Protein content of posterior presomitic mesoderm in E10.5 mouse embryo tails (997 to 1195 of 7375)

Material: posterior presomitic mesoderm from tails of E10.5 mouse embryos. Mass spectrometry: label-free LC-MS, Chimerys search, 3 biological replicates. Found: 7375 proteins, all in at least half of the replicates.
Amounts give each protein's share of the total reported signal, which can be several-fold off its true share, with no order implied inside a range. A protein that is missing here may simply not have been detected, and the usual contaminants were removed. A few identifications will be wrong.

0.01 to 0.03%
A1bg (Alpha-1B-glycoprotein)
Abcf1 (ATP-binding cassette sub-family F member 1)
Acaa2 (3-ketoacyl-CoA thiolase, mitochondrial)
Actr1a (Alpha-centractin)
Adk (Adenosine kinase)
Ahctf1 (Protein ELYS)
Aifm1 (Apoptosis-inducing factor 1, mitochondrial)
Akr7a2 (Aflatoxin B1 aldehyde reductase member 2)
Aldh7a1 (Alpha-aminoadipic semialdehyde dehydrogenase)
Anapc1 (Anaphase promoting complex subunit 1)
Ankrd17 (Ankyrin repeat domain-containing protein 17)
Ap1g1 (AP-1 complex subunit gamma-1)
Aprt (Adenine phosphoribosyltransferase)
Arf5 (ADP-ribosylation factor 5)
Arpc1a (Actin-related protein 2/3 complex subunit 1A)
Asns (Asparagine synthetase [glutamine-hydrolyzing])
Atp5d (ATP synthase, H+ transporting, mitochondrial F1 complex, delta subunit, isoform CRA_c)
Atp5pb (ATP synthase, H+ transporting, mitochondrial F0 complex, subunit b, isoform 1)
Atrx (Transcriptional regulator ATRX)
Bag6 (Large proline-rich protein BAG6)
Birc6 (Uncharacterized protein)
Btf3 (Transcription factor BTF3)
Bud31 (Protein BUD31 homolog)
Bzw2 (eIF5-mimic protein 1)
C1qbp (Complement component 1 Q subcomponent-binding protein, mitochondrial)
Capza2 (Capping protein (Actin filament) muscle Z-line, alpha 2, isoform CRA_c)
Carm1 (Histone-arginine methyltransferase CARM1)
Cars1 (Cysteine--tRNA ligase, cytoplasmic)
Casp6 (Caspase-6)
Cbx1 (Chromobox protein homolog 1)
Cct6b (Chaperonin containing Tcp1, subunit 6b (Zeta))
Cdk11b (Cyclin-dependent kinase 11B)
Clint1 (Clathrin interactor 1)
Cnpy2 (Protein canopy homolog 2)
Cops3 (COP9 signalosome complex subunit 3)
Cops5 (COP9 signalosome complex subunit 5)
Cops6 (COP9 (Constitutive photomorphogenic) homolog, subunit 6 (Arabidopsis thaliana), isoform CRA_b)
Coro1b (Coronin)
COX2 (Cytochrome c oxidase subunit 2)
Cpsf1 (Cleavage and polyadenylation specificity factor subunit 1)
Crabp1 (Cellular retinoic acid-binding protein 1)
Csnk2a2 (Putative uncharacterized protein)
Ctnnbl1 (Putative uncharacterized protein)
Cul2 (MKIAA4106 protein)
Cyb5r3 (NADH-cytochrome b5 reductase 3)
Cyc1 (Cytochrome c1, heme protein, mitochondrial)
Cyp51a1 (Lanosterol 14-alpha demethylase)
Dbnl (Drebrin-like protein)
Dcps (m7GpppX diphosphatase)
Dctn2 (Dynactin 2)
Ddost (Dolichyl-diphosphooligosaccharide--protein glycosyltransferase 48 kDa subunit)
Ddx27 (Probable ATP-dependent RNA helicase DDX27)
Ddx39a (Putative uncharacterized protein)
Dhfr (Dihydrofolate reductase)
Dicer1 (Endoribonuclease Dicer)
Dlst (Dihydrolipoyllysine-residue succinyltransferase component of 2-oxoglutarate dehydrogenase complex, mitochondrial)
Dnajc2 (DnaJ homolog subfamily C member 2)
Dnajc8 (DnaJ homolog subfamily C member 8)
Ecpas (Proteasome adapter and scaffold protein ECM29)
Edf1 (Endothelial differentiation-related factor 1)
Ehmt1 (Histone-lysine N-methyltransferase EHMT1)
Eif3j2 (Eukaryotic translation initiation factor 3 subunit J-B)
Eif3k (Eukaryotic translation initiation factor 3 subunit K)
Eif4e (Putative uncharacterized protein)
Enah (Protein enabled homolog)
Epb41 (Protein 4.1)
Fam162a (Protein FAM162A)
Fermt2 (Fermitin family homolog 2)
Fkbp5 (Peptidylprolyl isomerase)
Ftl1 (Ferritin)
Fxr2 (Fragile X mental retardation syndrome-related protein 2)
Fyn (Tyrosine-protein kinase Fyn)
Gfpt1 (Glutamine--fructose-6-phosphate aminotransferase [isomerizing] 1)
Gnl3 (Guanine nucleotide-binding protein-like 3)
Gsk3b (Glycogen synthase kinase-3 beta)
Gstm5 (Glutathione S-transferase Mu 5)
Hadh (Hydroxyacyl-coenzyme A dehydrogenase, mitochondrial)
Heatr1 (HEAT repeat containing 1)
Hells (Lymphocyte-specific helicase)
Hip1 (Huntingtin-interacting protein 1)
Hnrnpdl (Heterogeneous nuclear ribonucleoprotein D-like)
Hp1bp3 (Heterochromatin protein 1-binding protein 3)
Hprt1 (Hypoxanthine-guanine phosphoribosyltransferase)
Hspa14 (Heat shock 70 kDa protein 14)
Htatsf1 (17S U2 SnRNP complex component HTATSF1)
Htra1 (Serine protease HTRA1)
Ik (Putative uncharacterized protein)
Impa1 (Inositol monophosphatase 1)
Kdm3b (Lysine-specific demethylase 3B)
Kdm5b (Lysine-specific demethylase 5B)
Kif11 (Kinesin-like protein KIF11)
Klc1 (Kinesin light chain 1)
Lrrc40 (Leucine rich repeat containing 40, isoform CRA_a)
Lrrc47 (Leucine-rich repeat-containing protein 47)
Lyar (Cell growth-regulating nucleolar protein)
Mdk (Putative uncharacterized protein)
mKIAA0617 (MKIAA0617 protein)
Mrto4 (Ribosome assembly factor mrt4)
Msi1 (RNA-binding protein Musashi homolog 1)
Mtch1 (Mitochondrial carrier homolog 1)
Myg1 (MYG1 exonuclease)
Naa10 (N-acetyltransferase ARD1 homolog (S. cerevisiae), isoform CRA_e)
Nampt (Nicotinamide phosphoribosyltransferase)
Napa (Alpha-soluble NSF attachment protein)
Ncapg (Non-SMC condensin I complex, subunit G)
Ncaph (Condensin complex subunit 2)
Nckap1 (Nck-associated protein 1)
Nifk (MKI67 FHA domain-interacting nucleolar phosphoprotein)
Nmt1 (Glycylpeptide N-tetradecanoyltransferase 1)
Nop16 (Nucleolar protein 16)
Nudt5 (ADP-sugar pyrophosphatase)
Nup107 (Nuclear pore complex protein Nup107)
Nup160 (Nuclear pore complex protein Nup160)
Nup214 (Nuclear pore complex protein Nup214)
Oga (Protein O-GlcNAcase)
P3h1 (Prolyl 3-hydroxylase 1)
Pabpn1 (Polyadenylate-binding protein 2)
Pafah1b3 (Platelet-activating factor acetylhydrolase, isoform 1b, alpha1 subunit, isoform CRA_a)
Pbdc1 (Protein PBDC1)
Pcx (Pyruvate carboxylase)
Pdcd5 (Programmed cell death protein 5)
Pdia5 (Protein disulfide-isomerase A5)
Pelp1 (Proline, glutamic acid and leucine rich protein 1)
Pes1 (Pescadillo homolog)
Pfdn2 (Prefoldin subunit 2)
Pgls (6-phosphogluconolactonase)
Phf6 (PHD finger protein 6)
Plin3 (Perilipin-3)
Pmpcb (Mitochondrial-processing peptidase subunit beta)
Poldip3 (MKIAA1649 protein)
Ppp1r7 (Protein phosphatase 1 regulatory subunit 7)
Ppp2r5d (Protein phosphatase 2, regulatory subunit B (B56), delta isoform, isoform CRA_a)
Ppp4r3a (Serine/threonine-protein phosphatase 4 regulatory subunit 3A)
Ppp5c (Serine/threonine-protein phosphatase 5)
Prpf40a (Pre-mRNA-processing factor 40 homolog A)
Prrc2a (Protein PRRC2A)
Psmd4 (Putative uncharacterized protein)
Psmd5 (26S proteasome non-ATPase regulatory subunit 5)
PSME2b (MCG22048, isoform CRA_c)
Ptpn11 (Tyrosine-protein phosphatase non-receptor type 11)
Pum1 (Putative uncharacterized protein)
Pycr2 (Pyrroline-5-carboxylate reductase)
Rab18 (Ras-related protein Rab-18)
Rab2a (RAB2, member RAS oncogene family)
Rab35 (Ras-related protein Rab-35)
Rab5c (Putative uncharacterized protein)
Rad21 (RAD21 homolog (S. pombe))
Rae1 (mRNA export factor)
Rbm12 (RNA-binding protein 12)
Rcc1 (Rcc1 protein)
Rfc2 (Replication factor C subunit 2)
Rfc4 (Putative uncharacterized protein)
Rnps1 (RNA-binding protein with serine-rich domain 1)
Rsf1 (Remodeling and spacing factor 1)
Rtf1 (RNA polymerase-associated protein RTF1 homolog)
RTRAF (RNA transcription, translation and transport factor protein)
Safb2 (Scaffold attachment factor B2)
Samhd1 (Deoxynucleoside triphosphate triphosphohydrolase SAMHD1)
Sar1a (GTP-binding protein SAR1a)
Sec24c (Sec24 related gene family, member C (S. cerevisiae))
Sf3a2 (Splicing factor 3A subunit 2)
Sfr1 (Swi5-dependent recombination DNA repair protein 1 homolog)
Sgta (Putative uncharacterized protein)
Sh3bgrl (Adapter Sh3bgrl)
Sh3gl1 (Putative uncharacterized protein)
Snrpe (Small nuclear ribonucleoprotein E)
Snrpf (Snrpf protein)
Snx1 (Putative uncharacterized protein)
Snx2 (Sorting nexin-2)
Snx6 (Sorting nexin-6)
Spr (Sepiapterin reductase)
Srp54 (Signal recognition particle subunit SRP54)
Srsf10 (Putative uncharacterized protein)
Srsf9 (Serine/arginine-rich splicing factor 9)
Stoml2 (Stomatin-like protein 2, mitochondrial)
Sucla2 (Succinate-CoA ligase subunit beta)
Sumo2 (Small ubiquitin-related modifier 2)
Taf15 (TAF15 RNA polymerase II, TATA box binding protein (TBP)-associated factor)
Tbl3 (Transducin beta-like protein 3)
Timm50 (Mitochondrial import inner membrane translocase subunit TIM50)
Tma7 (Translation machinery-associated protein 7)
Tra2a (Transformer-2 protein homolog alpha)
Trip12 (E3 ubiquitin-protein ligase TRIP12)
Trrap (Transformation/transcription domain-associated protein)
Tut4 (Terminal uridylyltransferase 4)
Uap1l1 (Putative uncharacterized protein)
Ube2k (Huntingtin interacting protein 2, isoform CRA_e)
Ube2l3 (Putative uncharacterized protein)
Ube4b (Ubiquitin conjugation factor E4 B)
Uqcrfs1 (Cytochrome b-c1 complex subunit Rieske, mitochondrial)
Usp10 (Ubiquitin carboxyl-terminal hydrolase 10)
Vasp (Vasodilator-stimulated phosphoprotein)
Vps29 (Vacuolar protein sorting-associated protein 29)
Wdr43 (WD repeat-containing protein 43)
Wdr5 (WD repeat-containing protein 5)
Wdr6 (Putative uncharacterized protein)
Wdr77 (Methylosome protein WDR77)
Xpnpep1 (Putative uncharacterized protein)
Xpo7 (Exportin-7)